**CASP2, Caspase-2 in Homo sapiens [P42575] (entries 1 to 184 of 368)**

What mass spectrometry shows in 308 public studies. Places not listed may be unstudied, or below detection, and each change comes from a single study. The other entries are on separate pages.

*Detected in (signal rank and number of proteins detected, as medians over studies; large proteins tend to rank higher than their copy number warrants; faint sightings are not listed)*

• RS4;11 cells: no. 1100 of 5800 (1 study)
• MOLT-4 cells: no. 1200 of 5600 (2 studies, 1100 to 1400)
• PL-21 cells: no. 1300 of 5700 (1 study)
• cervical squamous cell carcinoma cells: no. 1400 of 6300 (1 study)
• SCaBER cells: no. 1300 of 5400 (1 study)
• skeletal muscle fibers: no. 1100 of 3200 (1 study)
• P12-ICHIKAWA cells: no. 1300 of 3300 (1 study)
• KARPAS-45 cells: no. 1300 of 3400 (1 study)
• CD34+ hematopoietic stem/progenitor cells: no. 2000 of 7000 (1 study)
• ML-2 cells: no. 1800 of 5800 (1 study)
• SUP-T1 cells: no. 1400 of 3100 (1 study)
• B cells: no. 1800 of 4900 (2 studies, 1100 to 2400)
• HUVEC-CS cells: no. 2000 of 5900 (1 study)
• cardiac organoids: no. 2100 of 6600 (1 study)
• ALL-SIL cells: no. 1500 of 3300 (1 study)
• MM.1S cells: no. 2200 of 6900 (4 studies, 1500 to 2400)
• LOUCY cells: no. 1600 of 3600 (1 study)
• CCRF-CEM cells: no. 1700 of 3600 (1 study)
• Jurkat cells: no. 2100 of 5900 (18 studies, middle half 1600 to 2500)
• EOL-1 cells: no. 2100 of 5900 (1 study)
• PEER cells: no. 1600 of 3400 (1 study)
• head and neck squamous cell carcinoma tumor: no. 2800 of 9200 (1 study)
• PLB-985 cells: no. 2200 of 5900 (1 study)
• B-ALL cells: no. 1300 of 1800 (1 study)
• HPB-ALL cells: no. 1700 of 3200 (1 study)
• HSB-2 cells: no. 1700 of 3300 (1 study)
• NB4 cells: no. 2300 of 6000 (1 study)
• U937 cells: no. 2200 of 5400 (4 studies, 2000 to 2500)
• RKO cells: no. 2500 of 7200 (2 studies, 2500 to 2600)
• Caco-2 cells: no. 2200 of 5500 (2 studies, 1900 to 2600)
• SKM-1 cells: no. 2400 of 6000 (1 study)
• THP-1 cells: no. 2400 of 6000 (6 studies, 2000 to 4800)
• glioblastoma cells: no. 2600 of 7200 (3 studies, 2200 to 6000)
• LM2 cells: no. 2700 of 7400 (1 study)
• prostate tumor orthograft (Homo sapiens with Mus musculus): no. 1700 of 3100 (1 study)
• HL-60 cells: no. 2300 of 5500 (4 studies, 1700 to 3400)
• HCC1937 cells: no. 2000 of 4100 (1 study)
• OCI cells: no. 1700 of 2900 (1 study)
• cancer cell lines: no. 2700 of 6900 (2 studies, 1800 to 3600)
• ME-1 cells: no. 2500 of 5800 (1 study)
• LS180 cells: no. 3400 of 11000 (1 study)
• MOLT-16 cells: no. 1900 of 3400 (1 study)
• MEL202 R625G-DEG cells: no. 2900 of 7900 (1 study)
• RC-K8 cells: no. 2900 of 7800 (1 study)
• SiHa cells (Homo sapiens with Human papillomavirus type 16): no. 2100 of 3900 (1 study)
• renal proximal tubular epithelial cells (Homo sapiens with BK polyomavirus): no. 2900 of 7500 (1 study)
• JeKo-1 cells: no. 2500 of 5500 (1 study)
• KBM-7 cells: no. 2900 of 7500 (1 study)
• HPAC cells: no. 2600 of 6100 (1 study)
• Panc 10.05 cells: no. 2500 of 5500 (1 study)
• 1321N1 cells: no. 3600 of 11000 (1 study)
• OCI-AML5 cells: no. 2600 of 5900 (1 study)
• LS174T cells: no. 2400 of 4700 (2 studies, 2300 to 2400)
• OCI-AML3 cells: no. 2700 of 6000 (1 study)
• SW48 cells: no. 2000 of 3400 (1 study)
• U1 cells (Homo sapiens with Human immunodeficiency virus 1): no. 2800 of 6400 (1 study)
• MRC-5 cells: no. 2100 of 3500 (1 study)
• cancer-associated fibroblasts: no. 2800 of 6400 (1 study)
• A1847 cells: no. 2300 of 4400 (1 study)
• Kasumi-1 cells: no. 2400 of 4500 (3 studies, 2200 to 2900)
• Merkel cell carcinoma xenograft tumor (Homo sapiens with Mus musculus): no. 3700 of 11000 (1 study)
• MDA-MB-468 cells: no. 3700 of 11000 (1 study)
• MM6 cells: no. 2800 of 5900 (1 study)
• urothelial cells (Homo sapiens with BK polyomavirus): no. 3200 of 7500 (1 study)
• UT-7 cells: no. 2800 of 5900 (1 study)
• T-ALL cells: no. 3200 of 7500 (1 study)
• OCI-AML2 cells: no. 2900 of 6100 (1 study)
• mobilized peripheral blood CD34+ cells: no. 3400 of 8300 (1 study)
• renal proximal tubular epithelial cells: no. 3200 of 7500 (1 study)
• OCI-Ly1 cells: no. 3300 of 7900 (1 study)
• thymus: no. 2100 of 3100 (1 study)
• SEM cells: no. 3400 of 8100 (1 study)
• GSC456 glioblastoma stem cells: no. 3200 of 7000 (1 study)
• SW1990 cells: no. 3200 of 7000 (1 study)
• SIG-M5 cells: no. 3000 of 5800 (1 study)
• leukemic stem/progenitor cells: no. 3400 of 7800 (1 study)
• activated CD4+ T cells: no. 2300 of 3400 (1 study)
• A-498 cells: no. 3400 of 7400 (1 study)
• NALM-6 cells: no. 3500 of 8100 (1 study)
• urothelial cells: no. 3400 of 7500 (1 study)
• MV4-11 cells: no. 3200 of 6700 (4 studies, 2500 to 4200)
• foreskin fibroblasts: no. 3400 of 7200 (1 study)
• Mono-Mac-6 cells: no. 3100 of 6000 (1 study)
• SD-1 cells: no. 3000 of 5700 (1 study)
• SW620 cells: no. 3200 of 6500 (5 studies, 1800 to 4300)
• MFM223 and MDA-MB-231 cells: no. 3300 of 6900 (1 study)
• A375 cells: no. 3300 of 6800 (5 studies, 2700 to 4500)
• HEK293T cells: no. 3400 of 7200 (16 studies, middle half 2900 to 3900)
• CD34+ bone marrow cells: no. 2600 of 4100 (1 study)
• embryoid bodies: no. 3400 of 7200 (1 study)
• EBC-1 cells: no. 3400 of 7100 (1 study)
• LX-2 cells: no. 3500 of 7300 (2 studies, 3300 to 3600)
• BT-20 cells: no. 2600 of 4000 (1 study)
• PC-3 cells: no. 3400 of 6900 (7 studies, 2400 to 4900)
• lymphoma cell lines: no. 4000 of 9100 (1 study)
• IGROV1 cells: no. 3000 of 5200 (1 study)
• A549-ACE2 cells: no. 3000 of 5100 (1 study)
• WaGa cells (Homo sapiens with Merkel cell polyomavirus): no. 2700 of 4200 (1 study)
• SK-N-BE(2) cells: no. 3500 of 6800 (2 studies, 3100 to 3900)
• NCI-H1975 cells: no. 3800 of 7900 (1 study)
• MCF-7 cells: no. 3700 of 7400 (9 studies, middle half 3400 to 4800)
• iPSC-derived midbrain progenitor cells: no. 3500 of 6700 (1 study)
• SW480 cells: no. 3900 of 8200 (4 studies, 2500 to 4400)
• TIG-3 cells: no. 3500 of 6700 (1 study)
• lentoid bodies: no. 4000 of 8700 (1 study)
• U-87 MG cells: no. 3700 of 7400 (1 study)
• SK-MEL-28 cells: no. 4500 of 11000 (1 study)
• SNU-C5 cells (Homo sapiens with Escherichia coli): no. 4200 of 9100 (1 study)
• MOLM-13 cells: no. 3800 of 7600 (2 studies, 2900 to 4700)
• KG-1a cells: no. 3400 of 6000 (1 study)
• MCF7 and T47D cells: no. 3800 of 7400 (1 study)
• patient-derived tumoroids: no. 3600 of 6600 (1 study)
• SK-MEL-2 cells: no. 4000 of 8000 (1 study)
• memory T cells: no. 3300 of 5500 (1 study)
• ES-2 cells: no. 3100 of 4800 (1 study)
• MNT-1 cells: no. 3400 of 5800 (2 studies, 2200 to 4600)
• SNU-C5 cells: no. 4000 of 8000 (1 study)
• TEX cells: no. 3700 of 6800 (1 study)
• A673 cells: no. 3600 of 6300 (1 study)
• KG-1 cells: no. 3500 of 6000 (1 study)
• T-REx-293 cells: no. 3800 of 7100 (2 studies, 3600 to 4100)
• H4 cells: no. 3300 of 5100 (1 study)
• BT40 cells: no. 3100 of 4600 (1 study)
• Ramos cells: no. 3800 of 6600 (1 study)
• HEK293 cells: no. 4000 of 7300 (19 studies, middle half 3600 to 4800)
• neural progenitor cells: no. 3800 of 6500 (2 studies, 3200 to 4300)
• Flp-In 293 cells: no. 4100 of 7700 (1 study)
• HCT116 cells: no. 4300 of 8300 (6 studies, 3700 to 4700)
• GAMG cells: no. 4000 of 7400 (1 study)
• ovarian clear cell carcinoma cells: no. 3700 of 6100 (1 study)
• HEK293T cells (Homo sapiens with Severe acute respiratory syndrome coronavirus 2): no. 3400 of 5200 (1 study)
• AsPC-1 cells: no. 3800 of 6700 (1 study)
• CaOV3 cells: no. 3300 of 5000 (1 study)
• HCCLM3 cells: no. 3600 of 5800 (1 study)
• A549-ACE2 cells (Homo sapiens with Severe acute respiratory syndrome coronavirus 2): no. 3400 of 5200 (1 study)
• Ishikawa cells: no. 3900 of 6800 (1 study)
• induced pluripotent stem cells: no. 4200 of 8000 (5 studies, 3800 to 5500)
• vertebra bone marrow: no. 3500 of 5400 (1 study)
• K029A cells: no. 3900 of 6600 (1 study)
• naive T cells: no. 3500 of 5400 (1 study)
• melanoma cells: no. 4100 of 7400 (1 study)
• OPM-2 cells: no. 4300 of 8100 (1 study)
• OVSAHO cells: no. 3400 of 5000 (1 study)
• mesangial cells: no. 4000 of 6800 (1 study)
• MelJuSo cells: no. 4000 of 6700 (1 study)
• Ewing sarcoma cells: no. 4100 of 7300 (1 study)
• HMC3 cells: no. 4400 of 8200 (1 study)
• colorectal cancer organoids: no. 3900 of 6200 (1 study)
• NT2-D1 cells: no. 3500 of 5000 (1 study)
• GP2d cells: no. 3900 of 6200 (1 study)
• AML blasts: no. 3500 of 5000 (1 study)
• HaCaT cells: no. 4700 of 9000 (2 studies, 3200 to 6200)
• SUM159PT cells: no. 4200 of 7200 (1 study)
• COR-L24 cells: no. 4600 of 8500 (1 study)
• Huh7 cells: no. 4400 of 7900 (6 studies, 3800 to 5600)
• iPSC-derived retinal pigment epithelium: no. 4400 of 7600 (1 study)
• NCI-H2030 cells: no. 4500 of 7900 (1 study)
• MIA PaCa-2 cells: no. 4200 of 7000 (3 studies, 2700 to 5700)
• DLD-1 cells: no. 4900 of 9300 (2 studies, 4800 to 5100)
• PANC-1 cells: no. 4300 of 7200 (4 studies, 2600 to 4500)
• U251 cells: no. 3800 of 5400 (1 study)
• pelvis bone marrow: no. 3800 of 5500 (1 study)
• 293T cells (Homo sapiens with Severe acute respiratory syndrome coronavirus 2): no. 4500 of 7600 (1 study)
• 293T cells: no. 4500 of 7600 (1 study)
• HAP1 cells: no. 4700 of 8100 (4 studies, 4400 to 5000)
• MD55A3 cells: no. 4600 of 7700 (1 study)
• SH-SY5Y cells: no. 4700 of 8000 (8 studies, middle half 4000 to 4900)
• NB1 cells: no. 4800 of 8300 (2 studies, 4000 to 5500)
• germinal vesicle oocytes: no. 4100 of 6000 (1 study)
• H460 cells: no. 4200 of 6500 (1 study)
• SK-MEL-147 cells: no. 4700 of 8000 (1 study)
• T24 cells: no. 4600 of 7700 (2 studies, 3700 to 5600)
• LS1034 cells: no. 4700 of 7900 (1 study)
• Huh7 cells (Homo sapiens with Severe acute respiratory syndrome coronavirus 2): no. 4600 of 7600 (1 study)
• AC16 cells: no. 4300 of 6500 (2 studies, 4000 to 4600)
• mesenchymal stem cells: no. 4600 of 7500 (1 study)
• peripheral blood mononuclear cells: no. 4300 of 6500 (2 studies, 4200 to 4500)
• HT-29 cells: no. 4900 of 8300 (4 studies, 3800 to 5100)
• hESC-derived organoids: no. 4600 of 7200 (1 study)
• Huh7 cells (Homo sapiens with SARS coronavirus): no. 4400 of 6500 (1 study)
• OV81.2 cells: no. 4600 of 7200 (1 study)
• SaOS-2 cells: no. 4600 of 7000 (1 study)
• HepG2 cells: no. 4800 of 7800 (6 studies, 2300 to 6200)
• K562 cells: no. 4700 of 7300 (13 studies, middle half 4000 to 4800)